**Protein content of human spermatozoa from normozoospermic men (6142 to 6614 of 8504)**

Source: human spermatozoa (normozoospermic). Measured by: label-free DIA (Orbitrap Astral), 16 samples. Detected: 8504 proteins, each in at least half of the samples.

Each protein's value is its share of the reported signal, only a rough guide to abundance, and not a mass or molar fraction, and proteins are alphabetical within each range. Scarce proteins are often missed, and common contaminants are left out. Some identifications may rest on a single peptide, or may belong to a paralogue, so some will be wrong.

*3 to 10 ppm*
symbol	name
ABCB10	ATP-binding cassette sub-family B member 10, mitochondrial
ABCC4	ATP-binding cassette sub-family C member 4
ABCD1	ATP-binding cassette sub-family D member 1
ABHD13	Protein ABHD13
ABHD17A	Alpha/beta hydrolase domain-containing protein 17A
ABI1	Abl interactor 1
ACD	Adrenocortical dysplasia protein homolog
AGTPBP1	Cytosolic carboxypeptidase 1
AIF1L	Allograft inflammatory factor 1-like
AKAP11	A-kinase anchor protein 11
AKAP9	A-kinase anchor protein 9
ALCAM	CD166 antigen
ALDH1L2	Mitochondrial 10-formyltetrahydrofolate dehydrogenase
ALPG	Alkaline phosphatase, germ cell type
ALPK1	Alpha-protein kinase 1
AMACR	Alpha-methylacyl-CoA racemase
AMD1	S-adenosylmethionine decarboxylase proenzyme
ANAPC4	Anaphase-promoting complex subunit 4
ANAPC5	Anaphase-promoting complex subunit 5
ANGEL2	Protein angel homolog 2
ANKHD1	Ankyrin repeat and KH domain-containing protein 1
ANKRD27	Ankyrin repeat domain-containing protein 27
ANKRD52	Serine/threonine-protein phosphatase 6 regulatory ankyrin repeat subunit C
ANKRD60	Ankyrin repeat domain-containing protein 60
AP3M2	AP-3 complex subunit mu-2
AP5M1	AP-5 complex subunit mu-1
APOBR	Apolipoprotein B receptor
AQR	RNA helicase aquarius
ARFGAP2	ADP-ribosylation factor GTPase-activating protein 2
ARFIP2	Arfaptin-2
ARG2	Arginase-2, mitochondrial
ARHGAP12	Rho GTPase-activating protein 12
ARHGAP28	Rho GTPase-activating protein 28
ARL15	ADP-ribosylation factor-like protein 15
ARL9	ADP-ribosylation factor-like protein 9
ARMC9	LisH domain-containing protein ARMC9
AS3MT	Arsenite methyltransferase
ASF1A	Histone chaperone ASF1A
ASZ1	Ankyrin repeat, SAM and basic leucine zipper domain-containing protein 1
ATG4C	Cysteine protease ATG4C
ATP11B	Phospholipid-transporting ATPase IF
ATPAF1	ATP synthase mitochondrial F1 complex assembly factor 1
AURKC	Aurora kinase C
AVEN	Cell death regulator Aven
AZI2	5-azacytidine-induced protein 2
BACE2	Beta-secretase 2
BBS12	Chaperonin-containing T-complex member BBS12
BCAM	Basal cell adhesion molecule
BCAS2	Pre-mRNA-splicing factor SPF27
BID	BH3-interacting domain death agonist
BIN1	Myc box-dependent-interacting protein 1
BIN3	Bridging integrator 3
BLOC1S2	Biogenesis of lysosome-related organelles complex 1 subunit 2
BLTP2	Bridge-like lipid transfer protein family member 2
BPIFB1	BPI fold-containing family B member 1
BSPRY	B box and SPRY domain-containing protein
BST1	ADP-ribosyl cyclase/cyclic ADP-ribose hydrolase 2
BTBD2	BTB/POZ domain-containing protein 2
C13orf46	Uncharacterized protein C13orf46
C16orf78	Uncharacterized protein C16orf78
C17orf107	Uncharacterized protein C17orf107
C1orf141	Uncharacterized protein C1orf141
C1orf43	Protein C1orf43
C20orf144	Uncharacterized protein C20orf144
C2orf76	UPF0538 protein C2orf76
C4A	Complement C4-A
C4orf33	UPF0462 protein C4orf33
C6orf118	Uncharacterized protein C6orf118
C9orf57	Uncharacterized protein C9orf57
CAND2	Cullin-associated NEDD8-dissociated protein 2
CAPSL	Calcyphosin-like protein
CASD1	N-acetylneuraminate (7)9-O-acetyltransferase
CBX1	Chromobox protein homolog 1
CBX3	Chromobox protein homolog 3
CCDC18	Coiled-coil domain-containing protein 18
CCDC25	Coiled-coil domain-containing protein 25
CCDC80	Coiled-coil domain-containing protein 80
CCDC92	Coiled-coil domain-containing protein 92
CCN5	CCN family member 5
CD68	Macrosialin
CDC42BPA	Serine/threonine-protein kinase MRCK alpha
CDH5	Cadherin-5
CDK4	Cyclin-dependent kinase 4
CDKN3	Cyclin-dependent kinase inhibitor 3
CEACAM1	Cell adhesion molecule CEACAM1
CEL	Bile salt-activated lipase
CEP97	Centrosomal protein of 97 kDa
CERS1	Ceramide synthase 1
CES1	Liver carboxylesterase 1
CES4A	Carboxylesterase 4A
CFAP144	Cilia- and flagella-associated protein 144
CFAP418	Cilia- and flagella-associated protein 418
CFB	Complement factor B
CFI	Complement factor I
CHL1	Neural cell adhesion molecule L1-like protein
CHMP7	Charged multivesicular body protein 7
CHST11	Carbohydrate sulfotransferase 11
CLDND2	Claudin domain-containing protein 2
CLEC12A	C-type lectin domain family 12 member A
CLIC6	Chloride intracellular channel protein 6
CLN6	Ceroid-lipofuscinosis neuronal protein 6
CLP1	Polyribonucleotide 5'-hydroxyl-kinase Clp1
CMC2	COX assembly mitochondrial protein 2 homolog
CNBP	CCHC-type zinc finger nucleic acid binding protein
CNN3	Calponin-3
CNTLN	Centlein
COL21A1	Collagen alpha-1(XXI) chain
COL4A2	Collagen alpha-2(IV) chain
COL4A6	Collagen alpha-6(IV) chain
COQ9	Ubiquinone biosynthesis protein COQ9, mitochondrial
CPSF1	Cleavage and polyadenylation specificity factor subunit 1
CRIM1	Cysteine-rich motor neuron 1 protein
CTC1	CST complex subunit CTC1
CTNNBL1	Beta-catenin-like protein 1
CXADR	Coxsackievirus and adenovirus receptor
CXCL12	Stromal cell-derived factor 1
CYB5D2	Neuferricin
CYTH1	Cytohesin-1
DAGLB	Diacylglycerol lipase-beta
DALRD3	DALR anticodon-binding domain-containing protein 3
DCP1B	mRNA-decapping enzyme 1B
DCST2	DC-STAMP domain-containing protein 2
DDX25	ATP-dependent RNA helicase DDX25
DDX46	Probable ATP-dependent RNA helicase DDX46
DDX53	Probable ATP-dependent RNA helicase DDX53
DECR2	Peroxisomal 2,4-dienoyl-CoA reductase [(3E)-enoyl-CoA-producing]
DEK	Protein DEK
DENND6B	Protein DENND6B
DEPDC7	DEP domain-containing protein 7
DGCR6	Protein DGCR6
DNAAF10	Dynein axonemal assembly factor 10
DR1	Protein Dr1
DUS3L	tRNA-dihydrouridine(47) synthase [NAD(P)(+)]-like
DVL2	Segment polarity protein dishevelled homolog DVL-2
DVL3	Segment polarity protein dishevelled homolog DVL-3
EBAG9	Receptor-binding cancer antigen expressed on SiSo cells
EFNA1	Ephrin-A1
EIF4E2	Eukaryotic translation initiation factor 4E type 2
ELOVL7	Very long chain fatty acid elongase 7
ENPP5	Ectonucleotide pyrophosphatase/phosphodiesterase family member 5
ENTPD3	Ectonucleoside triphosphate diphosphohydrolase 3
ENY2	Transcription and mRNA export factor ENY2
EOGT	EGF domain-specific O-linked N-acetylglucosamine transferase
EPCAM	Epithelial cell adhesion molecule
EPN3	Epsin-3
EPS8	Epidermal growth factor receptor kinase substrate 8
ERCC2	General transcription and DNA repair factor IIH helicase subunit XPD
ERICH6B	Glutamate-rich protein 6B
EXOSC3	Exosome complex component RRP40
EXOSC7	Exosome complex component RRP42
EXTL2	Exostosin-like 2
FADD	FAS-associated death domain protein
FAM234B	Protein FAM234B
FARP1	FERM, ARHGEF and pleckstrin domain-containing protein 1
FBXO30	F-box only protein 30
FCGBP	IgGFc-binding protein
FERMT1	Fermitin family homolog 1
FHIT	Bis(5'-adenosyl)-triphosphatase
FKBP1A	Peptidyl-prolyl cis-trans isomerase FKBP1A
FKBP6	Inactive peptidyl-prolyl cis-trans isomerase FKBP6
FRZB	Secreted frizzled-related protein 3
FUBP3	Far upstream element-binding protein 3
FXYD3	FXYD domain-containing ion transport regulator 3
GDAP2	Ganglioside-induced differentiation-associated protein 2
GGA3	ADP-ribosylation factor-binding protein GGA3
GIMAP5	GTPase IMAP family member 5
GKAP1	G kinase-anchoring protein 1
GLT1D1	Glycosyltransferase 1 domain-containing protein 1
GLYR1	Cytokine-like nuclear factor N-PAC
GNB1L	Guanine nucleotide-binding protein subunit beta-like protein 1
GOLGA6D	Golgin subfamily A member 6D
GOLGA8A/GOLGA8B	Golgin subfamily A member 8A
GOLGB1	Golgin subfamily B member 1
GPC5	Glypican-5
GPD1	Glycerol-3-phosphate dehydrogenase [NAD(+)], cytoplasmic
GRB2	Growth factor receptor-bound protein 2
GRIP1	Glutamate receptor-interacting protein 1
GSDMA	Gasdermin-A
HABP2	Factor VII-activating protease
HDAC2	Histone deacetylase 2
HDGFL2	Hepatoma-derived growth factor-related protein 2
HDHD3	Haloacid dehalogenase-like hydrolase domain-containing protein 3
HECW1	E3 ubiquitin-protein ligase HECW1
HEMGN	Hemogen
HLA-DMB	HLA class II histocompatibility antigen, DM beta chain
HLA-DPB1	HLA class II histocompatibility antigen, DP beta 1 chain
HLA-E	HLA class I histocompatibility antigen, alpha chain E
HRK	Activator of apoptosis harakiri
HSD17B6	17-beta-hydroxysteroid dehydrogenase type 6
HSD17B7	3-keto-steroid reductase/17-beta-hydroxysteroid dehydrogenase 7
HSPBAP1	HSPB1-associated protein 1
HYKK	Hydroxylysine kinase
ICMT	Protein-S-isoprenylcysteine O-methyltransferase
IFIT2	Interferon-induced protein with tetratricopeptide repeats 2
IFITM3	Interferon-induced transmembrane protein 3
IGF2BP1	Insulin-like growth factor 2 mRNA-binding protein 1
IGFBP4	Insulin-like growth factor-binding protein 4
IKBIP	Inhibitor of nuclear factor kappa-B kinase-interacting protein
INHBB	Inhibin beta B chain
INSR	Insulin receptor
ISG20L2	Interferon-stimulated 20 kDa exonuclease-like 2
ITFG2	KICSTOR complex protein ITFG2
ITPKB	Inositol-trisphosphate 3-kinase B
KALRN	Kalirin
KATNIP	Katanin-interacting protein
KCNQ1	Potassium voltage-gated channel subfamily KQT member 1
KCTD7	BTB/POZ domain-containing protein KCTD7
KHDRBS3	KH domain-containing, RNA-binding, signal transduction-associated protein 3
KLHDC3	Kelch domain-containing protein 3
KLHL26	Kelch-like protein 26
KLHL41	Kelch-like protein 41
KLK13	Kallikrein-13
KNTC1	Kinetochore-associated protein 1
LAGE3	EKC/KEOPS complex subunit LAGE3
LASP1	LIM and SH3 domain protein 1
LATS2	Serine/threonine-protein kinase LATS2
LEFTY2	Left-right determination factor 2
LGALS9	Galectin-9
LHFPL2	LHFPL tetraspan subfamily member 2 protein
LIAS	Lipoyl synthase, mitochondrial
LIN28A	Protein lin-28 homolog A
LMBRD2	G-protein coupled receptor-associated protein LMBRD2
LRCH4	Leucine-rich repeat and calponin homology domain-containing protein 4
LRRC20	Leucine-rich repeat-containing protein 20
LSM4	U6 snRNA-associated Sm-like protein LSm4
LSM5	U6 snRNA-associated Sm-like protein LSm5
LUC7L	Putative RNA-binding protein Luc7-like 1
MACO1	Macoilin
MACROD2	ADP-ribose glycohydrolase MACROD2
MAF1	Repressor of RNA polymerase III transcription MAF1 homolog
MAGOH	Protein mago nashi homolog
MAP4K5	Mitogen-activated protein kinase kinase kinase kinase 5
MAP7D2	MAP7 domain-containing protein 2
MAPK7	Mitogen-activated protein kinase 7
MAPKAP1	Target of rapamycin complex 2 subunit MAPKAP1
MCEE	Methylmalonyl-CoA epimerase, mitochondrial
MED20	Mediator of RNA polymerase II transcription subunit 20
MED29	Mediator of RNA polymerase II transcription subunit 29
MEGF9	Multiple epidermal growth factor-like domains protein 9
MEMO1	Protein MEMO1
METTL22	Methyltransferase-like protein 22
MFSD1	Lysosomal dipeptide transporter MFSD1
MFSD11	UNC93-like protein MFSD11
MFSD3	Major facilitator superfamily domain-containing protein 3
Mgu	Uroporphyrinogen-III synthase
MINK1	Misshapen-like kinase 1
MLH1	DNA mismatch repair protein Mlh1
MMP8	Neutrophil collagenase
MOCS1	Molybdenum cofactor biosynthesis protein 1
MON1A	Vacuolar fusion protein MON1 homolog A
MOSPD2	Motile sperm domain-containing protein 2
MRPL22	Large ribosomal subunit protein uL22m
MRPL37	Large ribosomal subunit protein mL37
MRPL4	Large ribosomal subunit protein uL4m
MS4A14	Membrane-spanning 4-domains subfamily A member 14
MTA2	Metastasis-associated protein MTA2
MX2	Interferon-induced GTP-binding protein Mx2
MYH1/MYH8/MYH2	Myosin-1
MYPN	Myopalladin
NAA38	N-alpha-acetyltransferase 38, NatC auxiliary subunit
NAP1L5	Nucleosome assembly protein 1-like 5
NARF	Nuclear prelamin A recognition factor
NCCRP1	F-box only protein 50
NCOA5	Nuclear receptor coactivator 5
NDEL1	Nuclear distribution protein nudE-like 1
NDNF	Protein NDNF
NELL1	Protein kinase C-binding protein NELL1
NID2	Nidogen-2
NOL9	Polynucleotide 5'-hydroxyl-kinase NOL9
NSUN4	5-cytosine rRNA methyltransferase NSUN4
NT5C3A	Cytosolic 5'-nucleotidase 3A
NTAQ1	Protein N-terminal glutamine amidohydrolase
NUBPL	Iron-sulfur cluster transfer protein NUBPL
ODC1	Ornithine decarboxylase
OSBPL11	Oxysterol-binding protein-related protein 11
OSBPL5	Oxysterol-binding protein-related protein 5
OSBPL6	Oxysterol-binding protein-related protein 6
OXNAD1	Oxidoreductase NAD-binding domain-containing protein 1
P2RX3	P2X purinoceptor 3
P3H1	Prolyl 3-hydroxylase 1
P4HTM	Transmembrane prolyl 4-hydroxylase
PAN2	PAN2-PAN3 deadenylation complex catalytic subunit PAN2
PARD6A	Partitioning defective 6 homolog alpha
PATJ	InaD-like protein
PATL1	Protein PAT1 homolog 1
PAXX	Protein PAXX
PBLD	Phenazine biosynthesis-like domain-containing protein
PDGFC	Platelet-derived growth factor C
PDRG1	p53 and DNA damage-regulated protein 1
PEX12	Peroxisome assembly protein 12
PEX6	Peroxisomal ATPase PEX6
PGLYRP2	N-acetylmuramoyl-L-alanine amidase
PHETA1	Sesquipedalian-1
PHF1	PHD finger protein 1
PIGB	GPI alpha-1,2-mannosyltransferase 3
PJA2	E3 ubiquitin-protein ligase Praja-2
PLAT	Tissue-type plasminogen activator
PLCB1	1-phosphatidylinositol 4,5-bisphosphate phosphodiesterase beta-1
PLCB3	1-phosphatidylinositol 4,5-bisphosphate phosphodiesterase beta-3
PLCG1	1-phosphatidylinositol 4,5-bisphosphate phosphodiesterase gamma-1
PLEKHM2	Pleckstrin homology domain-containing family M member 2
PLXNB2	Plexin-B2
PNPLA2	Patatin-like phospholipase domain-containing protein 2
POLI	DNA polymerase iota
POLR2L	DNA-directed RNA polymerases I, II, and III subunit RPABC5
PP2D1	Protein phosphatase 2C-like domain-containing protein 1
PPFIBP1	Liprin-beta-1
PPP1R2B	Protein phosphatase inhibitor 2 family member B
PPP1R9B	Neurabin-2
PPP2R5B	Serine/threonine-protein phosphatase 2A 56 kDa regulatory subunit beta isoform
PRKCE	Protein kinase C epsilon type
PRM3	Protamine-3
PROM1	Prominin-1
PROM2	Prominin-2
PRPF3	U4/U6 small nuclear ribonucleoprotein Prp3
PRPF31	U4/U6 small nuclear ribonucleoprotein Prp31
PRSS23	Serine protease 23
PSENEN	Gamma-secretase subunit PEN-2
PTP4A1	Protein tyrosine phosphatase type IVA 1
PTPN3	Tyrosine-protein phosphatase non-receptor type 3
PTPRF	Receptor-type tyrosine-protein phosphatase F
PUS1	Pseudouridylate synthase 1 homolog
PXN	Paxillin
PXYLP1	2-phosphoxylose phosphatase 1
PYCR1	Pyrroline-5-carboxylate reductase 1, mitochondrial
QRSL1	Glutamyl-tRNA(Gln) amidotransferase subunit A, mitochondrial
QTRT2	Queuine tRNA-ribosyltransferase accessory subunit 2
RAB11FIP5	Rab11 family-interacting protein 5
RAB20	Ras-related protein Rab-20
RAB3A	Ras-related protein Rab-3A
RABEPK	Rab9 effector protein with kelch motifs
RAP1GAP2	Rap1 GTPase-activating protein 2
RBM4B	RNA-binding protein 4B
RCBTB2	RCC1 and BTB domain-containing protein 2
RCE1	CAAX prenyl protease 2
REEP4	Receptor expression-enhancing protein 4
RERE	Arginine-glutamic acid dipeptide repeats protein
REXO1	RNA exonuclease 1 homolog
RFC2	Replication factor C subunit 2
RFNG	Beta-1,3-N-acetylglucosaminyltransferase radical fringe
RGP1	RAB6A-GEF complex partner protein 2
RIOK1	Serine/threonine-protein kinase RIO1
RMND1	Required for meiotic nuclear division protein 1 homolog
RNASE11	Putative inactive ribonuclease 11
RNF11	RING finger protein 11
RNF214	RING finger protein 214
RPS6KB2	Ribosomal protein S6 kinase beta-2
RWDD2B	RWD domain-containing protein 2B
SARNP	SAP domain-containing ribonucleoprotein
SCAP	Sterol regulatory element-binding protein cleavage-activating protein
SCML1	Sex comb on midleg-like protein 1
SDC2	Syndecan-2
SEMA4B	Semaphorin-4B
SEMA7A	Semaphorin-7A
SEPTIN3	Neuronal-specific septin-3
SERAC1	Protein SERAC1
SERPINB9	Serpin B9
SETDB1	Histone-lysine N-methyltransferase SETDB1
SF3A1	Splicing factor 3A subunit 1
SH3BGRL	Adapter SH3BGRL
SHKBP1	SH3KBP1-binding protein 1
SIKE1	Suppressor of IKBKE 1
SLC15A4	Solute carrier family 15 member 4
SLC27A3	Long-chain fatty acid transport protein 3
SLC35A2	UDP-galactose translocator
SLC35C2	Solute carrier family 35 member C2
SLC35E1	Solute carrier family 35 member E1
SLC39A11	Zinc transporter ZIP11
SLC39A13	Zinc transporter ZIP13
SLC44A1	Choline transporter-like protein 1
SLC5A1	Sodium/glucose cotransporter 1
SLC67A1	Solute carrier family 67 member A1
SLC7A7	Y+L amino acid transporter 1
SLC9A6	Sodium/hydrogen exchanger 6
SMARCA4	SWI/SNF-related matrix-associated actin-dependent regulator of chromatin subfamily A member 4
SMC2	Structural maintenance of chromosomes protein 2
SMDT1	Essential MCU regulator, mitochondrial
SMG8	Nonsense-mediated mRNA decay factor SMG8
SMG9	Nonsense-mediated mRNA decay factor SMG9
SMIM22	Small integral membrane protein 22
SMIM24	Small integral membrane protein 24
SMYD2	N-lysine methyltransferase SMYD2
SMYD4	Protein-lysine N-methyltransferase SMYD4
SNRNP40	U5 small nuclear ribonucleoprotein 40 kDa protein
SNUPN	Snurportin-1
SNW1	SNW domain-containing protein 1
SNX29	Sorting nexin-29
SPAST	Spastin
SPATA6L	Spermatogenesis associated 6-like protein
SPECC1L	Cytospin-A
SPG11	Spatacsin
SPG21	Maspardin
SRSF2	Serine/arginine-rich splicing factor 2
SSH2	Protein phosphatase Slingshot homolog 2
ST3GAL6	Type 2 lactosamine alpha-2,3-sialyltransferase
ST6GALNAC4	Alpha-N-acetyl-neuraminyl-2,3-beta-galactosyl-1,3-N-acetyl-galactosaminide alpha-2,6-sialyltransferase
STAT4	Signal transducer and activator of transcription 4
STAU1	Double-stranded RNA-binding protein Staufen homolog 1
STK10	Serine/threonine-protein kinase 10
STRN	Striatin
STYX	Serine/threonine/tyrosine-interacting protein
SUB1	Activated RNA polymerase II transcriptional coactivator p15
SUGP1	SURP and G-patch domain-containing protein 1
TACSTD2	Tumor-associated calcium signal transducer 2
TAF7	Transcription initiation factor TFIID subunit 7
TARBP1	tRNA (guanosine(18)-2'-O)-methyltransferase TARBP1
TASOR	Protein TASOR
TBC1D10B	TBC1 domain family member 10B
TBC1D14	TBC1 domain family member 14
TBC1D2	TBC1 domain family member 2A
TBC1D9	TBC1 domain family member 9
TECPR2	Tectonin beta-propeller repeat-containing protein 2
TEX2	Testis-expressed protein 2
TFF1	Trefoil factor 1
TFIP11	Tuftelin-interacting protein 11
THNSL2	Threonine synthase-like 2
TIAL1	Nucleolysin TIAR
TIMM21	Mitochondrial import inner membrane translocase subunit Tim21
TIMMDC1	Complex I assembly factor TIMMDC1, mitochondrial
TLCD3B	Ceramide synthase
TMEM161B	Transmembrane protein 161B
TMEM259	Membralin
TMEM35B	Transmembrane protein 35B
TMEM95	Sperm-egg fusion protein TMEM95
TMSB4X	Thymosin beta-4
TOP1	DNA topoisomerase 1
TOPBP1	DNA topoisomerase 2-binding protein 1
TP53RK	EKC/KEOPS complex subunit TP53RK
TRAF3IP2	E3 ubiquitin ligase TRAF3IP2
TRAPPC6A	Trafficking protein particle complex subunit 6A
TRIM16	Tripartite motif-containing protein 16
TRIM38	E3 ubiquitin-protein ligase TRIM38
TRIM68	E3 ubiquitin-protein ligase TRIM68
TSEN15	tRNA-splicing endonuclease subunit Sen15
TSPAN15	Tetraspanin-15
TSTD2	Thiosulfate sulfurtransferase/rhodanese-like domain-containing protein 2
TTC39B	Tetratricopeptide repeat protein 39B
TTC7B	Tetratricopeptide repeat protein 7B
TTLL3	Tubulin monoglycylase TTLL3
TTPAL	Alpha-tocopherol transfer protein-like
TXN2	Thioredoxin, mitochondrial
UBE2A	Ubiquitin-conjugating enzyme E2 A
ULK4	Serine/threonine-protein kinase ULK4
URI1	Unconventional prefoldin RPB5 interactor 1
USP13	Ubiquitin carboxyl-terminal hydrolase 13
USP6	Ubiquitin carboxyl-terminal hydrolase 6
UVRAG	UV radiation resistance-associated gene protein
VANGL1	Vang-like protein 1
VAV1	Proto-oncogene vav
VEGFB	Vascular endothelial growth factor B
VWF	von Willebrand factor
WBP2	WW domain-binding protein 2
WDR24	GATOR2 complex protein WDR24
WDR43	WD repeat-containing protein 43
WLS	Protein wntless homolog
WNK4	Serine/threonine-protein kinase WNK4
WNT3	Proto-oncogene Wnt-3
WSCD1	Sialate:O-sulfotransferase 1
WWOX	WW domain-containing oxidoreductase
WWP2	NEDD4-like E3 ubiquitin-protein ligase WWP2
XYLT1	Xylosyltransferase 1
XYLT2	Xylosyltransferase 2
YLPM1	YLP motif-containing protein 1
YTHDC1	YTH domain-containing protein 1
ZBTB26	Zinc finger and BTB domain-containing protein 26
ZC3H7A	Zinc finger CCCH domain-containing protein 7A
ZC3HAV1L	Zinc finger CCCH-type antiviral protein 1-like
ZDHHC17	Palmitoyltransferase ZDHHC17
ZER1	Protein zer-1 homolog
ZFC3H1	Zinc finger C3H1 domain-containing protein
ZMYND15	Zinc finger MYND domain-containing protein 15
ZNFX1	NFX1-type zinc finger-containing protein 1
ZNRF2	E3 ubiquitin-protein ligase ZNRF2